== Equus caballus TNS2 – tensin like C1 domain containing phosphatase (tensin 2) ==

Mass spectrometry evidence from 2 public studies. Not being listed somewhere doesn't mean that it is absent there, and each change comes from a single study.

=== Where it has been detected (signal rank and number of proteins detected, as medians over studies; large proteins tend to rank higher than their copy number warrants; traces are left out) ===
• deep digital flexor tendon: #160 of 3900 (1 study)
• superficial digital flexor tendon: #200 of 4600 (1 study)
• common digital extensor tendon: #190 of 3800 (1 study)
• right atrium: #2500 of 4800 (1 study)
• left atrium: #2600 of 4500 (1 study)
• right ventricle: #2600 of 4600 (1 study)
• left ventricle: #2600 of 4500 (1 study)